## Homo sapiens BMP2K (BMP-2-inducible protein kinase) (entries 1 to 185 of 370)

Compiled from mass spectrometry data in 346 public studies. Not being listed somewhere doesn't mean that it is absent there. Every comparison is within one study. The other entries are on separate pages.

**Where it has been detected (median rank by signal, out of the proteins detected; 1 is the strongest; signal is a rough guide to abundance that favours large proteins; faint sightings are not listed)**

blood  rank 820 of 3400 (1 study)
cultured breast cell line  rank 1300 of 6900 (1 study)
bone marrow reticulocytes  rank 660 of 1700 (1 study)
skin-derived mast cells  rank 1000 of 4100 (1 study)
reticulocytes  rank 640 of 1200 (1 study)
temporal lobe  rank 1200 of 3800 (1 study)
HFFF-TERT fibroblasts (Homo sapiens with Human betaherpesvirus 5)  rank 1700 of 7000 (2 studies, 1500 to 1900)
LM2 cells  rank 1800 of 7400 (1 study)
mesangial cells  rank 1700 of 6800 (1 study)
THP-1 macrophages (Homo sapiens with Vaccinia virus)  rank 1900 of 7200 (1 study)
anterior lens capsule  rank 1800 of 5500 (1 study)
occipital cortex  rank 1500 of 3800 (1 study)
JJN-3 cells  rank 2200 of 8400 (1 study)
iPSC-derived macrophages  rank 1800 of 5300 (3 studies, 1600 to 1800)
lung tumor  rank 1900 of 5900 (2 studies, 1200 to 2600)
NALM-6 cells  rank 2300 of 8100 (1 study)
K562 cells  rank 2000 of 6100 (21 studies, middle half 1500 to 2400)
pleura  rank 1900 of 5500 (1 study)
UT-7 cells  rank 2000 of 5900 (1 study)
parietal cortex  rank 1600 of 3700 (1 study)
CD34+ hematopoietic stem/progenitor cells  rank 2300 of 7000 (1 study)
skeletal muscle fibers  rank 1500 of 3200 (1 study)
MEG-01 cells  rank 2400 of 7300 (2 studies, 2000 to 2800)
skin  rank 2000 of 5000 (2 studies, 1000 to 3000)
TIG-3 cells  rank 2400 of 6700 (1 study)
monocytes  rank 1800 of 3900 (1 study)
dermal fibroblasts  rank 2200 of 5800 (6 studies, 1700 to 2900)
heart left ventricle  rank 2200 of 5500 (1 study)
patient-derived tumoroids  rank 2400 of 6600 (1 study)
THP-1 macrophages  rank 2200 of 5500 (3 studies, 1500 to 2800)
renal proximal tubular epithelial cells (Homo sapiens with BK polyomavirus)  rank 2500 of 7500 (1 study)
spleen  rank 1700 of 3200 (1 study)
mesenchymal stem cells  rank 2400 of 6900 (2 studies, 2200 to 2700)
renal proximal tubular epithelial cells  rank 2600 of 7500 (1 study)
NCI-H929 cells  rank 2800 of 8500 (1 study)
microglia  rank 2600 of 7200 (1 study)
ARPE-19 cells  rank 2800 of 8300 (1 study)
aortic smooth muscle cells  rank 2200 of 5300 (1 study)
HEL92.1.7 cells  rank 2400 of 5800 (1 study)
macrophages  rank 1900 of 3600 (2 studies, 1700 to 2000)
1BR3-hTERT cells  rank 2800 of 7400 (1 study)
fibroblasts (Homo sapiens with Human betaherpesvirus 5)  rank 2700 of 6900 (1 study)
H460 cells  rank 2600 of 6500 (1 study)
HFFF-TERT fibroblasts  rank 2700 of 6900 (2 studies, 2000 to 3400)
lymphoma cell lines  rank 3200 of 9100 (1 study)
BT-20 cells  rank 3100 of 8100 (1 study)
SEM cells  rank 3100 of 8100 (1 study)
T-ALL cells  rank 3000 of 7500 (1 study)
HFFF-TERT fibroblasts (Homo sapiens with Vaccinia virus)  rank 2900 of 6900 (2 studies, 2200 to 3500)
hematopoietic stem cells  rank 2000 of 3500 (1 study)
dermal microvascular endothelial cells  rank 2800 of 6500 (1 study)
liver sinusoidal endothelial cells  rank 2900 of 6800 (1 study)
fibroblasts (Homo sapiens with human cytomegalovirus)  rank 2900 of 6600 (1 study)
circulating osteoprogenitor cells  rank 1900 of 2900 (1 study)
cholangiocytes  rank 3100 of 7500 (1 study)
ovarian clear cell carcinoma cells  rank 2800 of 6100 (1 study)
MDA-MB-231 cells  rank 2900 of 6300 (14 studies, middle half 2300 to 3300)
MRC-5 cells  rank 2200 of 3500 (1 study)
PEER cells  rank 2100 of 3400 (1 study)
BT-549 cells  rank 3100 of 7000 (3 studies, 2500 to 3800)
SNU-C5 cells (Homo sapiens with Escherichia coli)  rank 3600 of 9100 (1 study)
HFFF-TERT fibroblasts (Homo sapiens with human cytomegalovirus)  rank 2800 of 5800 (1 study)
KBM-7 cells  rank 3300 of 7500 (1 study)
SET-2 cells  rank 2900 of 5900 (1 study)
fibroblasts  rank 3200 of 7000 (4 studies, 1800 to 3800)
mature monocyte-derived dendritic cells (Homo sapiens with human herpesvirus 2)  rank 2400 of 3800 (1 study)
SNU-C5 cells  rank 3400 of 8000 (1 study)
bone marrow plasma cells  rank 2500 of 4400 (2 studies, 1800 to 3300)
THP-1 cells  rank 2900 of 5900 (7 studies, 2000 to 4100)
synovial membrane  rank 3200 of 7000 (1 study)
glioblastoma  rank 3500 of 8300 (2 studies, 3200 to 3800)
HLE-B3 cells  rank 2600 of 4600 (1 study)
monocyte-derived macrophages  rank 2900 of 5800 (5 studies, 2200 to 4100)
liver endothelial cells  rank 3600 of 8400 (1 study)
iPSC-derived microglia  rank 3200 of 6700 (2 studies, 2600 to 3700)
skin fibroblasts  rank 2600 of 4500 (3 studies, 2500 to 2700)
HFFF2 cells (Homo sapiens with Human betaherpesvirus 5)  rank 3300 of 6800 (1 study)
KG-1a cells  rank 3100 of 6000 (1 study)
liver metastasis  rank 3400 of 7000 (1 study)
N/TERT-1 keratinocytes  rank 3400 of 6900 (1 study)
kidney endothelial cells  rank 3800 of 8500 (1 study)
mature monocyte-derived dendritic cells  rank 2500 of 3800 (1 study)
white matter  rank 3400 of 6900 (1 study)
kidney tubular epithelial cells  rank 4000 of 9200 (1 study)
SK-MEL-2 cells  rank 3400 of 6600 (1 study)
monocyte-derived mature dendritic cells (Homo sapiens with Human alphaherpesvirus 2)  rank 2600 of 3900 (1 study)
cancer-associated fibroblasts  rank 3400 of 6400 (1 study)
bone marrow mesenchymal stem cells  rank 3500 of 7100 (1 study)
lentoid bodies  rank 3900 of 8700 (1 study)
granulosa cells  rank 3200 of 5700 (1 study)
hepatic stellate cells  rank 3400 of 6400 (1 study)
LP-1 cells  rank 3900 of 8100 (1 study)
cardiac endothelial cells  rank 4000 of 8400 (1 study)
Ishikawa cells  rank 3600 of 6800 (1 study)
lung endothelial cells  rank 4000 of 8500 (1 study)
proximal tubular epithelial cells  rank 3500 of 6400 (1 study)
KM12 cells  rank 3200 of 5500 (2 studies, 2700 to 3800)
fibroblasts (Homo sapiens with Murine respirovirus)  rank 3800 of 7300 (1 study)
urothelial cells (Homo sapiens with BK polyomavirus)  rank 3800 of 7500 (1 study)
SK-MEL-28 cells  rank 4600 of 11000 (1 study)
urothelial cells  rank 3800 of 7500 (1 study)
D283 Med cells  rank 4300 of 9600 (1 study)
Kasumi-1 cells  rank 3000 of 4500 (3 studies, 2600 to 4000)
KM12L4a cells  rank 3300 of 5600 (1 study)
tumor  rank 3500 of 6200 (1 study)
hTERT RPE-1 cells  rank 3900 of 7800 (2 studies, 3700 to 4200)
SUM159PT cells  rank 3700 of 6800 (2 studies, 3200 to 4100)
T-REx-293 cells  rank 4200 of 8900 (1 study)
LS180 cells  rank 4700 of 11000 (1 study)
HCT116 cells  rank 4000 of 7800 (9 studies, middle half 3800 to 4900)
MEL202 R625G-DEG cells  rank 4000 of 7900 (1 study)
osteoblasts  rank 3800 of 7100 (1 study)
blood outgrowth endothelial cells  rank 4200 of 8300 (1 study)
DKFZ-BT40 cells  rank 3400 of 5600 (1 study)
AC16 cells (Homo sapiens with Severe acute respiratory syndrome coronavirus 2)  rank 3000 of 4400 (1 study)
U937 cells  rank 3800 of 6800 (2 studies, 3500 to 4100)
HUVEC  rank 4000 of 7500 (2 studies, 3400 to 4600)
liver spheroids  rank 3600 of 5900 (1 study)
endothelial colony forming cells  rank 4200 of 8300 (1 study)
T47D cells  rank 3200 of 4800 (1 study)
pancreatic tumor  rank 4200 of 8200 (2 studies, 3600 to 4800)
HCT-15 cells  rank 3400 of 5400 (1 study)
induced neurons  rank 4100 of 7600 (1 study)
brain microvascular endothelial cells  rank 3700 of 6300 (2 studies, 3400 to 4100)
giant cell tumor of bone cells  rank 3900 of 7000 (1 study)
LS1034 cells  rank 4200 of 7900 (1 study)
soleus muscle  rank 3600 of 5800 (1 study)
intestinal organoid monolayers (Homo sapiens with microbial community)  rank 3800 of 6300 (1 study)
glioma stem cells  rank 4400 of 8500 (2 studies, 3100 to 5700)
dermal lymphatic endothelial cells  rank 3200 of 4600 (1 study)
brain endothelial cells  rank 4400 of 8500 (1 study)
Jurkat cells  rank 4100 of 7500 (8 studies, middle half 3400 to 4600)
osteosarcoma cells  rank 4000 of 7100 (1 study)
A-498 cells  rank 4100 of 7400 (1 study)
luminal progenitor cells  rank 3700 of 5800 (1 study)
BLM cells  rank 4200 of 7700 (1 study)
liver  rank 4000 of 7000 (2 studies, 3900 to 4200)
TEX cells  rank 4000 of 6800 (1 study)
lung  rank 4800 of 9800 (2 studies, 4600 to 5000)
RC-K8 cells  rank 4300 of 7800 (1 study)
adrenal gland  rank 4100 of 6900 (2 studies, 3700 to 4400)
aortic endothelial cells  rank 4500 of 8600 (1 study)
GP2d cells  rank 4000 of 6700 (1 study)
KURAMOCHI cells  rank 3500 of 5100 (1 study)
HEK293T cells (Homo sapiens with Severe acute respiratory syndrome coronavirus 2)  rank 3600 of 5200 (1 study)
kidney tubulointerstitium  rank 4100 of 6800 (1 study)
metastatic pancreatic ductal adenocarcinoma tumor  rank 4200 of 7000 (1 study)
A549 cells  rank 4300 of 7300 (7 studies, 1900 to 6300)
craniopharyngioma  rank 3600 of 5300 (1 study)
OPM-2 cells  rank 4600 of 8100 (1 study)
colon  rank 3800 of 5600 (2 studies, 2800 to 4800)
colon goblet cells  rank 4200 of 6800 (1 study)
HPAC cells  rank 4000 of 6100 (1 study)
MOLM-13 cells  rank 4100 of 6600 (2 studies, 2300 to 6000)
HT-1080 cells  rank 4800 of 8900 (1 study)
bronchial epithelial cells  rank 3800 of 5500 (1 study)
DKFZ-BT66 cells  rank 3900 of 5700 (1 study)
U1 cells (Homo sapiens with Human immunodeficiency virus 1)  rank 4100 of 6400 (1 study)
HFFF2 cells  rank 4200 of 6700 (1 study)
Ramos cells  rank 4200 of 6700 (2 studies, 3900 to 4500)
HEK293T cells  rank 4500 of 7400 (10 studies, middle half 3700 to 4900)
iPSC-derived midbrain progenitor cells  rank 4200 of 6700 (1 study)
CD4+ T cells  rank 4600 of 7700 (1 study)
BE(2)-C cells  rank 4500 of 7400 (1 study)
MIA PaCa-2 cells  rank 4100 of 6100 (1 study)
AsPC-1 cells  rank 4300 of 6700 (1 study)
Huh7 cells (Homo sapiens with SARS coronavirus)  rank 4200 of 6500 (1 study)
colorectal tumor  rank 5300 of 10000 (1 study)
OVCAR-8 cells  rank 4100 of 6000 (1 study)
OCI-Ly1 cells  rank 4700 of 7900 (1 study)
MFM223 and MDA-MB-231 cells  rank 4500 of 6900 (1 study)
SW1990 cells  rank 4500 of 7000 (1 study)
HAP1 cells  rank 4700 of 7600 (5 studies, 4200 to 6000)
LX-2 cells  rank 4600 of 7300 (2 studies, 4500 to 4600)
mobilized peripheral blood CD34+ cells  rank 4900 of 8300 (1 study)
Huh7 cells  rank 5200 of 9000 (4 studies, 4100 to 5400)
HEK293 cells  rank 5000 of 8200 (9 studies, middle half 3900 to 5700)
MM.1S cells  rank 5000 of 8300 (1 study)
foreskin fibroblasts  rank 4700 of 7200 (1 study)
induced pluripotent stem cells  rank 5000 of 8000 (3 studies, 4700 to 6300)
organotypic epidermis  rank 4600 of 6700 (1 study)
IMR-90 cells  rank 4800 of 7500 (1 study)
Calu-3 cells  rank 4800 of 7400 (2 studies, 4800 to 4900)
Calu-3 cells (Homo sapiens with Severe acute respiratory syndrome coronavirus 2)  rank 4900 of 7400 (3 studies, 3500 to 4900)
RKO cells  rank 4900 of 7300 (1 study)